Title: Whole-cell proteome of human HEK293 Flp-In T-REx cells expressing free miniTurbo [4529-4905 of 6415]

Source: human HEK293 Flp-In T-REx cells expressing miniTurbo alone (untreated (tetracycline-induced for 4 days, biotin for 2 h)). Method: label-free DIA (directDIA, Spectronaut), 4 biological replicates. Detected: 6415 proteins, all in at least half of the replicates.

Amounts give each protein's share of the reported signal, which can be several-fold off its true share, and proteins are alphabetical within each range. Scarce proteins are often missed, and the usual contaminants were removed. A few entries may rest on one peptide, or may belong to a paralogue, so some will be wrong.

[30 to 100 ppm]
Protein AATF (AATF); Multidrug resistance-associated protein 1 (ABCC1); sn-1-specific diacylglycerol lipase ABHD11 (ABHD11); Active breakpoint cluster region-related protein (ABR); Short-chain specific acyl-CoA dehydrogenase, mitochondrial (ACADS); Acetyl-coenzyme A synthetase, cytoplasmic (ACSS2); Actin-related protein 5 (ACTR5); Acylphosphatase-2 (ACYP2).
Disintegrin and metalloproteinase domain-containing protein 10 (ADAM10); 1-acyl-sn-glycerol-3-phosphate acyltransferase beta (AGPAT2); Adenosylhomocysteinase 3 (AHCYL2); Akirin-2 (AKIRIN2); DNA oxidative demethylase ALKBH2 (ALKBH2); S-adenosylmethionine decarboxylase proenzyme (AMD1); Ankyrin-2 (ANK2); Ankyrin repeat and LEM domain-containing protein 2 (ANKLE2).
Anoctamin-10 (ANO10); AP-1 complex subunit sigma-2 (AP1S2); Apolipoprotein L2 (APOL2); MICOS complex subunit MIC27 (APOOL); ADP-ribosylation factor-related protein 1 (ARFRP1); Rho GTPase-activating protein 8 (ARHGAP8); Rho guanine nucleotide exchange factor 11 (ARHGEF11); LisH domain-containing protein ARMC9 (ARMC9).
Arylsulfatase B (ARSB); Alpha-tubulin N-acetyltransferase 1 (ATAT1); Arginyl-tRNA--protein transferase 1 (ATE1); Autophagy-related protein 16-1 (ATG16L1); Atlastin-1 (ATL1); Atlastin-2 (ATL2); Serine-protein kinase ATM (ATM); Phospholipid-transporting ATPase IG (ATP11C).
Beta-1,3-galactosyltransferase 6 (B3GALT6); B-cell receptor-associated protein 29 (BCAP29); Branched-chain alpha-ketoacid dehydrogenase kinase (BCKDK); Bcl-2-like protein 13 (BCL2L13); Bridge-like lipid transfer protein family member 3A (BLTP3A); BLOC-1-related complex subunit 6 (BORCS6); Bromodomain-containing protein 7 (BRD7); UPF0547 protein C16orf87 (C16orf87).
Calcium/calmodulin-dependent protein kinase type 1D (CAMK1D); Calcium/calmodulin-dependent protein kinase type IV (CAMK4); F-actin-uncapping protein LRRC16A (CARMIL1); Caspase-7 (CASP7); E3 ubiquitin-protein ligase CBL (CBL); E3 ubiquitin-protein ligase Hakai (CBLL1); Coiled-coil and C2 domain-containing protein 1B (CC2D1B); Coiled-coil domain-containing protein 77 (CCDC77).
Cell division cycle protein 20 homolog (CDC20); Cell division cycle-associated protein 3 (CDCA3); Cyclin-dependent kinase 12 (CDK12); Mitochondrial tRNA methylthiotransferase CDK5RAP1 (CDK5RAP1); CDKN2A-interacting protein (CDKN2AIP); Cell surface hyaluronidase CEMIP2 (CEMIP2); Centrosomal protein of 131 kDa (CEP131); Centrosome-associated protein CEP250 (CEP250).
Centrosomal protein of 41 kDa (CEP41); Centrosomal protein of 44 kDa (CEP44); Chromodomain-helicase-DNA-binding protein 8 (CHD8); Rab proteins geranylgeranyltransferase component A 1 (CHM); CDGSH iron-sulfur domain-containing protein 3, mitochondrial (CISD3); Citron Rho-interacting kinase (CIT); Dual specificity protein kinase CLK3 (CLK3); Protein canopy homolog 4 (CNPY4).
Cochlin (COCH); Collagen alpha-2(IV) chain (COL4A2); COMM domain-containing protein 10 (COMMD10); COMM domain-containing protein 9 (COMMD9); Ubiquinone biosynthesis monooxygenase COQ6, mitochondrial (COQ6); Ubiquinone biosynthesis protein COQ9, mitochondrial (COQ9); Death domain-containing protein CRADD (CRADD); Casein kinase I isoform delta (CSNK1D).
Transcriptional repressor CTCF (CTCF); CTTNBP2 N-terminal-like protein (CTTNBP2NL); Cullin-7 (CUL7); Homeobox protein cut-like 1 (CUX1); CXXC-type zinc finger protein 1 (CXXC1); DDB1- and CUL4-associated factor 13 (DCAF13); ATP-dependent DNA helicase DDX31 (DDX31); Deubiquitinase DESI2 (DESI2).
Short-chain dehydrogenase/reductase 3 (DHRS3); Protein diaphanous homolog 2 (DIAPH2); Dynein axonemal assembly factor 10 (DNAAF10); DnaJ homolog subfamily C member 1 (DNAJC1); Dynamin-1 (DNM1); Deoxynucleotidyltransferase terminal-interacting protein 2 (DNTTIP2); tRNA-dihydrouridine(20) synthase [NAD(P)+]-like (DUS2); Dual specificity protein phosphatase 9 (DUSP9).
Cytoplasmic dynein 2 light intermediate chain 1 (DYNC2LI1); Ectodysplasin-A receptor-associated adapter protein (EDARADD); Histone-lysine N-methyltransferase EHMT2 (EHMT2); ER membrane protein complex subunit 10 (EMC10); ER membrane protein complex subunit 8 (EMC8); Glutamyl aminopeptidase (ENPEP); Endoplasmic reticulum aminopeptidase 1 (ERAP1); ELKS/Rab6-interacting/CAST family member 1 (ERC1).
Enhancer of rudimentary homolog (ERH); Persulfide dioxygenase ETHE1, mitochondrial (ETHE1); Exocyst complex component 6 (EXOC6); Histone-lysine N-methyltransferase EZH2 (EZH2); 40-kDa huntingtin-associated protein (F8A1); Protein FAM118B (FAM118B); Glycosaminoglycan xylosylkinase (FAM20B); Protein FAM76A (FAM76A).
Fatty acyl-CoA reductase 2 (FAR2); FERM, ARHGEF and pleckstrin domain-containing protein 2 (FARP2); F-box only protein 3 (FBXO3); Ferredoxin-2, mitochondrial (FDX2); Four and a half LIM domains protein 2 (FHL2); Peptidyl-prolyl cis-trans isomerase FKBP14 (FKBP14); Focadhesin (FOCAD); Forkhead box protein O3 (FOXO3).
Follistatin-related protein 1 (FSTL1); tRNA (cytidine(32)/guanosine(34)-2'-O)-methyltransferase (FTSJ1); mRNA export factor GLE1 (GLE1); Glycosyltransferase 8 domain-containing protein 1 (GLT8D1); Golgi integral membrane protein 4 (GOLIM4); Golgi SNAP receptor complex member 2 (GOSR2); Glycerophosphocholine phosphodiesterase GPCPD1 (GPCPD1); GPN-loop GTPase 2 (GPN2).
Integral membrane protein GPR180 (GPR180); General transcription factor IIH subunit 3 (GTF2H3); G2 and S phase-expressed protein 1 (GTSE1); Histone deacetylase 3 (HDAC3); DNA helicase B (HELB); Huntingtin-interacting protein 1 (HIP1); Huntingtin-interacting protein 1-related protein (HIP1R); Protein HIRA (HIRA).
High mobility group protein 20A (HMG20A); Homeobox protein Hox-C9 (HOXC9); 3-keto-steroid reductase/17-beta-hydroxysteroid dehydrogenase 7 (HSD17B7); Huntingtin (HTT); Protein IMPACT (IMPACT); Inner centromere protein (INCENP); Inhibitor of growth protein 1 (ING1); INO80 complex subunit C (INO80C).
Integrator complex subunit 10 (INTS10); Importin-13 (IPO13); Interferon regulatory factor 3 (IRF3); Iron-sulfur cluster assembly enzyme ISCU (ISCU); T-cell immunomodulatory protein (ITFG1); Integrin alpha-4 (ITGA4); Integrin alpha-6 (ITGA6); Junctophilin-1 (JPH1).
Katanin p60 ATPase-containing subunit A-like 1 (KATNAL1); Katanin p80 WD40 repeat-containing subunit B1 (KATNB1); E3 ubiquitin-protein ligase KCMF1 (KCMF1); BTB/POZ domain-containing protein KCTD3 (KCTD3); Kinesin-like protein KIF18B (KIF18B); Kinesin-like protein KIF1A (KIF1A); Kinesin-like protein KIF21A (KIF21A); Kelch-like protein 11 (KLHL11).
Kelch-like protein 9 (KLHL9/KLHL13); Small kinetochore-associated protein (KNSTRN); Leukocyte receptor cluster member 8 (LENG8); Galectin-related protein (LGALSL); Leucyl-cystinyl aminopeptidase (LNPEP); LON peptidase N-terminal domain and RING finger protein 2 (LONRF2); Leucine-rich repeat-containing protein 1 (LRRC1); Leucine-rich repeat-containing protein 20 (LRRC20).
LYR motif-containing protein 4 (LYRM4); Macoilin (MACO1); Membrane-associated guanylate kinase, WW and PDZ domain-containing protein 3 (MAGI3); Alpha-mannosidase 2 (MAN2A1); Mitogen-activated protein kinase kinase kinase kinase 4 (MAP4K4); Serine/threonine-protein kinase MARK1 (MARK1); Methylcrotonoyl-CoA carboxylase subunit alpha, mitochondrial (MCCC1); Germinal-center associated nuclear protein (MCM3AP).
Magnesium-dependent phosphatase 1 (MDP1); Mediator of RNA polymerase II transcription subunit 1 (MED1); Mediator of RNA polymerase II transcription subunit 14 (MED14); Mediator of RNA polymerase II transcription subunit 17 (MED17); Mitochondrial dynamics protein MIEF1 (MIEF1); Protein ENL (MLLT1); Target of rapamycin complex subunit LST8 (MLST8); Cyanocobalamin reductase / alkylcobalamin dealkylase (MMACHC).
Male-specific lethal 1 homolog (MSL1); Transcription termination factor 3, mitochondrial (MTERF3); Metal-response element-binding transcription factor 2 (MTF2); Methylenetetrahydrofolate reductase (NADPH) (MTHFR); Phosphatidylinositol-3,5-bisphosphate 3-phosphatase MTMR6 (MTMR6); Diphosphomevalonate decarboxylase (MVD); Alpha-N-acetylgalactosaminidase (NAGA); Nibrin (NBN).
Condensin-2 complex subunit H2 (NCAPH2); Neutral cholesterol ester hydrolase 1 (NCEH1); Neuronal calcium sensor 1 (NCS1); Nuclear distribution protein nudE homolog 1 (NDE1); NFATC2-interacting protein (NFATC2IP); NF-kappa-B inhibitor beta (NFKBIB); Peptide-N(4)-(N-acetyl-beta-glucosaminyl)asparagine amidase (NGLY1); Protein Niban 1 (NIBAN1).
Nipped-B-like protein (NIPBL); NLR family member X1 (NLRX1); Nucleolar protein 9 (NOP9); COUP transcription factor 2 (NR2F2); Kinetochore-associated protein NSL1 homolog (NSL1); NEDD8 ultimate buster 1 (NUB1); Nuclear ubiquitous casein and cyclin-dependent kinase substrate 1 (NUCKS1); Diphosphoinositol polyphosphate phosphohydrolase 3-beta (NUDT11).
Nucleotide triphosphate diphosphatase NUDT15 (NUDT15); Obscurin-like protein 1 (OBSL1); Protein Mis18-beta (OIP5); Oxysterol-binding protein-related protein 2 (OSBPL2); Oxysterol-binding protein-related protein 6 (OSBPL6); Oxysterol-binding protein-related protein 9 (OSBPL9); Endoplasmic reticulum protein SC65 (P3H4); Proteasomal ATPase-associated factor 1 (PAAF1).
Phosphofurin acidic cluster sorting protein 1 (PACS1); Pantothenate kinase 2, mitochondrial (PANK2); Partitioning defective 3 homolog (PARD3); Protein mono-ADP-ribosyltransferase PARP16 (PARP16); Pre-mRNA cleavage complex 2 protein Pcf11 (PCF11); Phosducin-like protein (PDCL); Protein disulfide-isomerase A5 (PDIA5); PDZ and LIM domain protein 2 (PDLIM2).
3-phosphoinositide-dependent protein kinase 1 (PDPK1); Peroxisomal membrane protein 11B (PEX11B); Peroxisomal ATPase PEX6 (PEX6); GPI inositol-deacylase (PGAP1); GPI-N-acetylgalactosamine transferase PGAP4 (PGAP4); PHD finger protein 3 (PHF3); Progesterone-induced-blocking factor 1 (PIBF1); Piezo-type mechanosensitive ion channel component 1 (PIEZO1).
GPI ethanolamine phosphate transferase 2, catalytic subunit (PIGG); GPI ethanolamine phosphate transferase 3, catalytic subunit (PIGO); Phosphatidylinositol 3-kinase regulatory subunit beta (PIK3R2); Homeobox protein PKNOX1 (PKNOX1); Cytosolic phospholipase A2 (PLA2G4A); Pleckstrin homology domain-containing family A member 5 (PLEKHA5); Polyisoprenoid diphosphate/phosphate phosphohydrolase PLPP6 (PLPP6); Plexin-B2 (PLXNB2).
Bifunctional polynucleotide phosphatase/kinase (PNKP); DNA polymerase subunit gamma-2 (POLG2); DNA-directed RNA polymerase III subunit RPC7 (POLR3G); DNA-directed RNA polymerase III subunit RPC8 (POLR3H); Liprin-beta-1 (PPFIBP1); Inositol hexakisphosphate and diphosphoinositol-pentakisphosphate kinase 2 (PPIP5K2); Protein phosphatase 1E (PPM1E); Protein phosphatase 1 regulatory subunit 14C (PPP1R14C).
Prolyl endopeptidase-like (PREPL); 5'-AMP-activated protein kinase subunit beta-2 (PRKAB2); PRKR-interacting protein 1 (PRKRIP1); Protein arginine N-methyltransferase 6 (PRMT6); Major prion protein (PRNP); Proline and serine-rich protein 2 (PROSER2); Pre-mRNA-splicing factor 18 (PRPF18); Proline-rich protein 3 (PRR3).
Prostamide/prostaglandin F synthase (PRXL2B); Pumilio homolog 2 (PUM2); Paxillin (PXN); Dihydropteridine reductase (QDPR); Ras-related protein Rab-2B (RAB2B); Rab GTPase-binding effector protein 2 (RABEP2); Rab GTPase-activating protein 1-like (RABGAP1L); Ribonucleoprotein PTB-binding 2 (RAVER2).
E3 ubiquitin-protein ligase RBBP6 (RBBP6); RNA-binding protein 7 (RBM7); Rabenosyn-5 (RBSN); Retinol dehydrogenase 13 (RDH13); Retinol dehydrogenase 14 (RDH14); RAB11-binding protein RELCH (RELCH); Riboflavin kinase (RFK); E3 ubiquitin-protein ligase RNF220 (RNF220).
Putative RNA polymerase II subunit B1 CTD phosphatase RPAP2 (RPAP2); Ribosome production factor 2 homolog (RPF2); Ribonuclease P protein subunit p40 (RPP40); Ribosomal protein S6 kinase alpha-1 (RPS6KA1); Ribosomal protein S6 kinase beta-2 (RPS6KB2); Ras-related GTP-binding protein C (RRAGC); Ribosomal RNA-processing protein 8 (RRP8); Protein RUFY3 (RUFY3).
SAC3 domain-containing protein 1 (SAC3D1); Myotubularin-related protein 5 (SBF1); Splicing regulator SDE2 (SDE2); Stromal cell-derived factor 2-like protein 1 (SDF2L1); Selenoprotein H (SELENOH); Protein adenylyltransferase SelO, mitochondrial (SELENOO); Septin-10 (SEPTIN10); SH3 and PX domain-containing protein 2B (SH3PXD2B).
SH3KBP1-binding protein 1 (SHKBP1); Sedoheptulokinase (SHPK); Monocarboxylate transporter 10 (SLC16A10); Solute carrier family 25 member 33 (SLC25A33); Long-chain fatty acid transport protein 3 (SLC27A3); Proton-coupled zinc antiporter SLC30A1 (SLC30A1); Solute carrier family 35 member E1 (SLC35E1); Anion exchange protein 2 (SLC4A2).
Sodium bicarbonate cotransporter 3 (SLC4A7); Structural maintenance of chromosomes protein 5 (SMC5); Small nuclear ribonucleoprotein G (SNRPG); Sorting nexin-19 (SNX19); Spermatogenesis-associated protein 2 (SPATA2); Protein Spindly (SPDL1); Protein spinster homolog 1 (SPNS1); Spectrin beta chain, non-erythrocytic 2 (SPTBN2).
Sulfide:quinone oxidoreductase, mitochondrial (SQOR); Protein SREK1IP1 (SREK1IP1); Afadin- and alpha-actinin-binding protein (SSX2IP); StAR-related lipid transfer protein 7, mitochondrial (STARD7); Syntaxin-18 (STX18); Syntaxin-binding protein 4 (STXBP4); SUN domain-containing protein 1 (SUN1); SUN domain-containing protein 2 (SUN2).
Transcription initiation factor TFIID subunit 8 (TAF8); Antigen peptide transporter 1 (TAP1); Antigen peptide transporter 2 (TAP2); Transmembrane anterior posterior transformation protein 1 homolog (TAPT1); RISC-loading complex subunit TARBP2 (TARBP2); Protein TASOR (TASOR); TBC1 domain family member 1 (TBC1D1); TBC1 domain family member 10A (TBC1D10A).
Transcription elongation factor A protein 2 (TCEA2); Ribosome quality control complex subunit TCF25 (TCF25); Transcription factor 7-like 2 (TCF7L2); T-complex protein 11-like protein 1 (TCP11L1); Tudor domain-containing protein 3 (TDRD3); Tudor and KH domain-containing protein (TDRKH); Testis development-related protein (TDRP); Telomeric repeat-binding factor 2-interacting protein 1 (TERF2IP).
Transcription factor AP-4 (TFAP4); tRNA (32-2'-O)-methyltransferase regulator THADA (THADA); Serine/threonine-protein kinase tousled-like 2 (TLK2); Transmembrane emp24 domain-containing protein 3 (TMED3); Transmembrane protein 160 (TMEM160); Transmembrane protein 209 (TMEM209); Proton-transporting V-type ATPase complex assembly regulator TMEM9 (TMEM9); 182 kDa tankyrase-1-binding protein (TNKS1BP1).
DNA topoisomerase 2-alpha (TOP2A); Torsin-3A (TOR3A); Translocating chain-associated membrane protein 1 (TRAM1); Trafficking protein particle complex subunit 6B (TRAPPC6B); Trafficking protein particle complex subunit 8 (TRAPPC8); Tripartite motif-containing protein 2 (TRIM2); Activating signal cointegrator 1 (TRIP4); Transformation/transcription domain-associated protein (TRRAP).
TSC22 domain family protein 2 (TSC22D2); TSC22 domain family protein 4 (TSC22D4); Transcription termination factor 2 (TTF2); TELO2-interacting protein 2 (TTI2); Ubiquitin-conjugating enzyme E2 J1 (UBE2J1); E3 ubiquitin-protein ligase UBR1 (UBR1); E3 ubiquitin-protein ligase UBR2 (UBR2); 2-hydroxyacylsphingosine 1-beta-galactosyltransferase (UGT8).
Vesicle transport protein USE1 (USE1); Ubiquitin carboxyl-terminal hydrolase 22 (USP22); Ubiquitin carboxyl-terminal hydrolase 47 (USP47); Ubiquitin carboxyl-terminal hydrolase 8 (USP8); Transcription cofactor vestigial-like protein 4 (VGLL4); Intermembrane lipid transfer protein VPS13C (VPS13C); Vacuolar protein sorting-associated protein 26C (VPS26C); Vam6/Vps39-like protein (VPS39).
Syndetin (VPS50); Serine/threonine-protein kinase VRK3 (VRK3); von Willebrand factor A domain-containing protein 8 (VWA8); WASH complex subunit 3 (WASHC3); WASH complex subunit 5 (WASHC5); WD repeat and coiled-coil-containing protein (WDCP); WD repeat domain phosphoinositide-interacting protein 4 (WDR45); Wolframin (WFS1).
Telomerase Cajal body protein 1 (WRAP53); Bifunctional 3'-5' exonuclease/ATP-dependent helicase WRN (WRN); DNA repair protein complementing XP-A cells (XPA); YY1-associated factor 2 (YAF2); Protein yippee-like 5 (YPEL5); Zinc finger protein with KRAB and SCAN domains 1 (ZKSCAN1); Zinc finger MIZ domain-containing protein 2 (ZMIZ2); Zinc finger MYM-type protein 1 (ZMYM1).
MYND-type zinc finger-containing chromatin reader ZMYND8 (ZMYND8); Zinc finger protein 143 (ZNF143); Zinc finger protein 24 (ZNF24); Zinc finger protein 318 (ZNF318); Zinc finger protein 346 (ZNF346); Zinc finger protein 512 (ZNF512); Zinc finger protein 574 (ZNF574); Zinc finger protein 711 (ZNF711).
Zinc finger protein 780A (ZNF780A).